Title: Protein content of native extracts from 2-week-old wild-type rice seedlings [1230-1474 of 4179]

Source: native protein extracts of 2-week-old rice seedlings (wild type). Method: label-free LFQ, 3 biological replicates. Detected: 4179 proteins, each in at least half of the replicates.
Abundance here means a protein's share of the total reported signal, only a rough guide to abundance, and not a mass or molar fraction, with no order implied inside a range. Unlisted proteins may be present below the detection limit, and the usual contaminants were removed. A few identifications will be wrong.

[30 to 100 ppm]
gene name	accession	description
24K23.3	Q8S3Q3	Apospory-associated protein C
4CLL1	Q0DV32	4-coumarate--CoA ligase-like 1
ALS1	Q6K2E8	Acetolactate synthase 1, chloroplastic
API5	Q6Z6S1	Apoptosis inhibitor 5-like protein API5
B1064G04.15-1	Q5JKQ4	Os01g0559000 protein
B1377B10.5	Q6ASW3	3,4-dihydroxy-2-butanone kinase, putative, expressed
B1642C07.56	Q5JJM6	Os01g0367100 protein
B1793G04.8-1	Q5JJJ5	Os01g0920400 protein
BGLU27	Q84YK7	Beta-glucosidase 27
CAB2R	P12331	Chlorophyll a-b binding protein 2, chloroplastic
CAM2	Q6F332	Calmodulin-2
coxVb	P92683	Cytochrome c oxidase subunit Vb
CPK1	A2ZVI7	Calcium-dependent protein kinase 1
CPK24	Q53P85	Calcium-dependent protein kinase 24
CSN5	Q8H936	COP9 signalosome complex subunit 5
CYN	Q9FWK4	Cyanate hydratase
EFTS	Q6ZJS7	Elongation factor Ts, mitochondrial
FAAH	Q0JFH7	Fatty acid amide hydrolase
GATB	Q2R2Z0	Glutamyl-tRNA(Gln) amidotransferase subunit B, chloroplastic/mitochondrial
GRXC8	Q0DAE4	Glutaredoxin-C8
GRXS10	Q0J3L4	Monothiol glutaredoxin-S10
GSTU6	Q06398	Probable glutathione S-transferase GSTU6
H2B1/H2B.11	A3AGM4	Histone H2B.1
HSP18.0	Q5VRY1	18.0 kDa class II heat shock protein
KCS20	Q7XEM4	Probable 3-ketoacyl-CoA synthase 20
LOC_Os03g04970	Q10RW9	Chaperonin
LOC_Os03g10370	Q10QD5	Os03g0200800 protein
LOC_Os03g15870	Q10NM5	50S ribosomal protein L4, chloroplast, putative, expressed
LOC_Os03g17000	Q10N92	Os03g0278200 protein
LOC_Os03g18510	Q10MT2	Eukaryotic translation initiation factor 2 alpha subunit family protein, expressed
LOC_Os03g22180	Q10LN7	60S ribosomal protein L18, putative, expressed
LOC_Os03g29180	Q7Y0E6	LOC496049 protein, putative, expressed
LOC_Os03g45720	Q10FQ7	Glyoxalase family protein, expressed
LOC_Os03g51960	Q851F5	Os03g0729300 protein
LOC_Os10g06720	Q33AZ5	Aldose 1-epimerase
LOC_Os10g26050	Q338J4	Methionyl-tRNA synthetase, putative, expressed
LOC_Os10g43050	Q7XBR2	ATP-dependent Clp protease proteolytic subunit
LOC_Os11g03470	Q2RB23	Homoserine dehydrogenase
LOC_Os11g05260	Q53PY7	Os11g0150100 protein
LOC_Os11g44810	Q2QZU5	Auxin-repressed protein-like protein ARP1, putative, expressed
LOC_Os12g43490	Q2QLS3	Alpha-amylase/trypsin inhibitor, putative, expressed
LTP1	Q6S509	Cortical cell delineating protein, putative, expressed
MAGO2/MAGO1	P49030	Protein mago nashi homolog 2
MPK6	Q336X9	Mitogen-activated protein kinase 6
NPP1	Q6ZI95	Purple acid phosphatase
OAT	Q10G56	Ornithine aminotransferase, mitochondrial
OEP24	Q75IQ4	Outer envelope pore protein 24, chloroplastic
OJ1119_C05.21-2	Q6ZKK5	Os08g0206600 protein
OJ1191_A10.104	Q84QW4	Os08g0524400 protein
OJ1191_A10.128	Q7F1E4	Os08g0526300 protein
OJ1208D02.11	Q8RU51	Cellulase containing protein, expressed
OJ1208D02.5	Q8RU06	Cellulase containing protein, expressed
OJ1340_C08.105	Q8GVH2	Os07g0638100 protein
OJ1643_A10.33-1	Q6H7I7	Carboxypeptidase
OJ2013_G04.104	Q7X7U5	Os07g0601000 protein
OJA1212_C06.23	Q6YPG2	Acetyltransferase component of pyruvate dehydrogenase complex
Os01g0120500	Q9LGP4	Os01g0120500 protein
Os01g0127300	Q5ZDZ8	Os01g0127300 protein
Os01g0231900	Q5NB67	Os01g0231900 protein
Os01g0281400	Q0JNK5	Coatomer subunit beta-2
Os01g0283100	Q5N7E8	Os01g0283100 protein
Os01g0338600	Q5ZB95	Cyanobacteria-specific protein-like
Os01g0511100	Q94E74	Os01g0511100 protein
Os01g0574600	Q656T5	Os01g0574600 protein
Os01g0589800	A0A0P0V4P0	Os01g0589800 protein
Os01g0618100	Q5ZBH8	Os01g0618100 protein
Os01g0665400	Q5SN59	Ribokinase
Os01g0691700	Q8RZZ3	Serine/threonine-protein phosphatase
Os01g0693800	Q8LJJ2	Os01g0693800 protein
Os01g0710000	Q5NAI9	Os01g0710000 protein
Os01g0764400	Q5JN19	Os01g0764400 protein
Os01g0821700	Q5QM65	Os01g0821700 protein
Os01g0830000	Q941V2	ABC transporter subunit-like
Os01g0850900	Q8LQ41	Os01g0850900 protein
Os01g0866300	Q5N9F2	Os01g0866300 protein
Os01g0868900	A0A0P0VAU9	Os01g0868900 protein
Os01g0916600	Q7F2X8	Os01g0916600 protein
Os01g0927900	Q5JK18	Os01g0927900 protein
Os01g0947000	Q8GT15	Os01g0947000 protein
Os02g0100300	Q6YUA1	Os02g0100300 protein
Os02g0117100	Q6ZGM0	Os02g0117100 protein
Os02g0122300	Q6Z730	Eukaryotic translation initiation factor 3 subunit J
Os02g0130000	Q6Z6Y2	Os02g0130000 protein
Os02g0146700	Q6Z2Z3	Os02g0146700 protein
Os02g0187500	Q6ZHS7	Os02g0187500 protein
Os02g0194800	Q6H7Q8	Os02g0194800 protein
Os02g0234800	Q6EUK2	Os02g0234800 protein
Os02g0246300	Q0E2E9	Os02g0246300 protein
Os02g0269600	A0A0P0VHD1	Os02g0269600 protein
Os02g0525900	Q6H798	Acetyl-coenzyme A synthetase
Os02g0541700	Q6ESZ6	Cytochrome b-c1 complex subunit 6
Os02g0596500	A0A0P0VL75	Os02g0596500 protein
Os02g0717400	Q6ZGV8	Clustered mitochondria protein homolog
Os02g0722800	Q6Z5M6	Os02g0722800 protein
Os02g0750100	A3ABE0	Os02g0750100 protein
Os02g0761400	A0A0P0VPR8	Os02g0761400 protein
Os02g0762100	Q6Z6G8	4-hydroxy-4-methyl-2-oxoglutarate aldolase
Os02g0831800	Q6K969	Os02g0831800 protein
Os03g0101600	A0A0P0VRW1	Os03g0101600 protein
Os03g0119900	Q7XUC9	Histone H4
Os03g0121700	Q8LMR3	Nascent polypeptide-associated complex alpha subunit, putative, expressed
Os03g0128000	Q8S5V0	Fasciclin-like arabinogalactan protein 8, putative, expressed
Os03g0214000	Q10Q09	Purple acid phosphatase
Os03g0268000	P48489	Serine/threonine-protein phosphatase PP1
Os03g0278300	Q10N90	Os03g0278300 protein
Os03g0292800	Q10MW8	Os03g0292800 protein
Os03g0332700	Q10LW5	ATP-dependent transporter ycf16, putative, expressed
Os03g0365800	Q10KY7	GDSL-like Lipase/Acylhydrolase family protein, expressed
Os03g0390000	Q75LR5	40S ribosomal protein S6
Os03g0758800	Q9AUW3	Eukaryotic translation initiation factor 5A
Os03g0804200	Q75HK2	Os03g0804200 protein
Os03g0850900	Q851Z0	Chemocyanin, putative, expressed
Os04g0111200	Q0JFE2	Os04g0111200 protein
Os04g0129500	Q0JF82	Os04g0129500 protein
Os04g0346100	Q7XVZ0	40S ribosomal protein S27
Os04g0423600	A0A0P0WAD7	Os04g0423600 protein
Os04g0430700	Q0JD53	Os04g0430700 protein
Os04g0505200	Q7F8X9	OSJNBa0014K14.21 protein
Os04g0531900	Q7X8W6	OSJNBa0081C01.20 protein
Os04g0598000	Q0JAI3	OSJNba0093F12.14 protein
Os04g0644600	Q7XTM8	OSJNBa0033G05.17 protein
Os04g0665700	Q7XPK1	Zinc finger CCCH domain-containing protein 31
Os04g0689000	Q7XSU2	Peroxidase
Os05g0104650	B9FM04	Os05g0104650 protein
Os05g0105000	Q75M18	Os05g0105000 protein
Os05g0106600	Q65XH8	Os05g0106600 protein
Os05g0115900	Q65XA2	Beta-hexosaminidase
Os05g0150900	P93422	Histidine--tRNA ligase, cytoplasmic
Os05g0209600	Q75IK4	Os05g0209600 protein
Os05g0230600	Q75GB3	Os05g0230600 protein
Os05g0317200	Q5W6W7	Long chain acyl-CoA synthetase
Os05g0323800	A0A0P0WKQ1	Os05g0323800 protein
Os05g0334000	Q5W730	Os05g0333500 protein
Os05g0362500	Q60E82	Os05g0362500 protein
Os05g0368300	Q0DIR7	40S ribosomal protein S4
Os05g0410200	Q6J657	Cell death associated protein
Os05g0481100	A0A0P0WNS8	Os05g0481100 protein
Os05g0494200	P20907	Cysteine proteinase inhibitor 2
Os05g0508300	Q6L4X7	Os05g0508300 protein
Os05g0556900	Q6I608	Os05g0556900 protein
Os05g0558400	Q6AT43	Branched-chain-amino-acid aminotransferase
Os05g0558900	Q6AT40	Os05g0558900 protein
Os05g0563600	Q6AUG3	Os05g0563600 protein
Os05g0584200	Q75HZ0	putative late embryogenesis abundant protein, LEA14-A
Os06g0114500	Q9LWT2	Os06g0114500 protein
Os06g0115500	Q9LWS2	60S ribosomal protein L13
Os06g0149900	Q5VND2	Os06g0149900 protein
Os06g0167100	Q5WAB3	Os06g0167100 protein
Os06g0186400	Q5SMV5	Carboxypeptidase
Os06g0215300	Q69Y12	Os06g0215300 protein
Os06g0238300	Q67VB8	CREG2-protein-like
Os06g0305200	Q5Z4E0	Os06g0305200 protein
Os06g0306300	Q0DCP0	Peroxidase
Os06g0320700	Q5ZA96	Os06g0320700 protein
Os06g0548200	Q5Z7I5	Os06g0548200 protein
Os06g0598900	Q0DB62	Os06g0598900 protein
Os06g0623300	Q69U05	Os06g0623300 protein
Os06g0652400	Q67WR2	Probable GDP-L-fucose synthase 1
Os06g0728600	A0A0P0X1C3	Os06g0728600 protein
Os07g0182100	Q6ZL61	Os07g0182100 protein
Os07g0198300	Q6Z387	Lipid transfer protein-like
Os07g0243150	A0A0P0X4N7	Os07g0243150 protein
Os07g0507000	Q0D673	Probable protein phosphatase 2C 62
Os07g0587400	Q6ZIQ1	Os07g0587400 protein
Os07g0608500	Q6YTY2	Os07g0608500 protein
Os07g0621300	A0A0P0X8Y8	Os07g0621300 protein
Os07g0626800	Q0D4G9	Os07g0626800 protein
Os08g0135900	Q6YYB9	Tryptophan synthase
Os08g0137400	Q0J845	Os08g0137400 protein
Os08g0206900	Q6ZJ97	Os08g0206900 protein
Os08g0434100	Q9FEG7	Os08g0434100 protein
Os08g0511900	A0A0P0XI05	Os08g0511900 protein
Os08g0536000	Q6Z1G7	Pyruvate dehydrogenase E1 component subunit beta-1, mitochondrial
Os08g0558200	Q6YZJ0	Os08g0558200 protein
Os08g0566600	Q6Z1P2	Os08g0566600 protein
Os09g0133200	Q6K447	Os09g0133200 protein
Os09g0467100	Q6YXG8	Os09g0467100 protein
Os09g0498500	A0A0P0XPG5	Os09g0498500 protein
Os09g0501850	A3C0C6	Os09g0501850 protein
Os09g0530000	Q69NF7	Os09g0530000 protein
Os09g0542200	Q651C1	Os09g0542200 protein
Os09g0571400	Q651B0	Peptidyl-prolyl cis-trans isomerase
Os10g0113000	Q7G764	Probable NAD(P)H-dependent oxidoreductase 1
Os10g0400800	Q338I8	Os10g0400800 protein
Os10g0467600	P48600	Eukaryotic translation initiation factor isoform 4E-2
Os10g0492900	A0A0P0XVP1	Alpha-galactosidase
Os10g0573700	Q7XBY4	Mitochondrial carnitine/acylcarnitine carrier, putative, expressed
Os11g0432400	Q53PA7	2-oxoglutarate/malate translocator (Clone OMT103), mitochondrial membrane-proso millet
Os11g0497000	Q2R3X8	Os11g0497000 protein
Os12g0152700	Q2QXL3	Os12g0152700 protein
Os12g0287300	Q0INV6	Os12g0287300 protein
Os12g0409000	Q2QT32	Serine hydroxymethyltransferase
Os12g0430000	A0A0P0Y9Y8	Os12g0430000 protein
Os12g0489100	Q0INA3	Os12g0489100 protein
Os12g0540900	Q2QP62	Os12g0540900 protein
Os12g0568800	A0A0P0YBG5	Os12g0568800 protein
Os12g0616900	Q2QM55	Pyruvate dehydrogenase E1 component subunit beta-3, chloroplastic
OSJNBa0004G03.4	Q6AUZ6	Glycerophosphoryl diester phosphodiesterase family protein, expressed
OSJNBa0004L11.5	Q75IA5	30S ribosomal protein S13, putative, expressed
OSJNBa0015J15.7	Q9FWP8	Cortical cell delineating protein, putative, expressed
OSJNBa0027J18.15	Q6AVT6	Os03g0734300 protein
OSJNBa0057L21.3	Q7XC09	Chloroplast chaperonin 10, putative, expressed
OSJNBa0071I20.6	Q8LNL2	40S ribosomal protein S20, putative, expressed
OSJNBa0093O08.1	Q7XTP6	OSJNBa0093O08.1 protein
OSJNBb0034P05.1	Q60DC5	Expressed protein
OSJNBb0036F07.15	Q84MP2	Emp24/gp25L/p24 family protein, expressed
OSJNBb0122C16.10	Q75GI3	Tubulin alpha chain
OsMCP	Q8LP96	Moco containing protein
OST48	Q6ZLK0	Dolichyl-diphosphooligosaccharide--protein glycosyltransferase 48 kDa subunit
P0009H10.17-1	Q655G1	Os06g0684000 protein
P0017B12.25-1	Q67WM2	Os06g0645400 protein
P0044F08.16	Q9AWU6	Os01g0125800 protein
P0432C03.10-1	Q7F164	Os01g0940700 protein
P0474G09.126	Q84J99	Os07g0125201 protein
P0476H10.30-1	A0A0P0VJT1	Copper chaperone homolog CCH
P0503D09.102	Q8H2T7	Os07g0645400 protein
P0505A04.10-1	Q67VM2	Os06g0632200 protein
P0524E08.111	Q7XI43	Metal-transporting P-type ATPase-like protein
P0535F09.9-1	Q5YM05	Os06g0720400 protein
P0582D05.112	Q84UR8	Cold shock domain protein 2
P0643F09.19-2	Q6K6A7	Os02g0816500 protein
P0686E09.27-1	Q5ZDJ3	Acetyltransferase 1-like
PBC1	Q9LST7	Proteasome subunit beta type-3
PEX11-1	Q10SM7	Peroxisomal membrane protein 11-1
PLP2	Q6ZJD3	Patatin-like protein 2
PMM	Q7XPW5	Phosphomannomutase
PORA	Q7XKF3	Protochlorophyllide reductase A, chloroplastic
PPOX1	Q9AR38	Protoporphyrinogen oxidase, chloroplastic
prx41	Q5U1Q2	Peroxidase
psbE	P0C370	Cytochrome b559 subunit alpha
PYRC	Q0JJD1	Dihydroorotase, mitochondrial
RACK1B	Q6L4F8	Small ribosomal subunit protein RACK1y
RAF1	Q7XDY9	Rubisco accumulation factor 1, chloroplastic
rpl33	P0C457	Large ribosomal subunit protein bL33c
RPS15	P31674	Small ribosomal subunit protein uS19
RPS20	P35686	Small ribosomal subunit protein uS10
Sci2	Q5ZDX2	Os01g0615100 protein
SLT2	Q5ZEI0	Os01g0151100 protein
SPDSYN1	Q9SMB1	Spermidine synthase 1
SPP	Q69TY5	Stromal processing peptidase, chloroplastic
tom1	Q6YUH7	Os02g0697300 protein
TRN1	B9FDR3	Transportin-1
UAM3	Q6Z4G3	UDP-arabinopyranose mutase 3
UGD1	Q75GS4	UDP-glucose 6-dehydrogenase 1
VLN3	Q67U26	Villin-3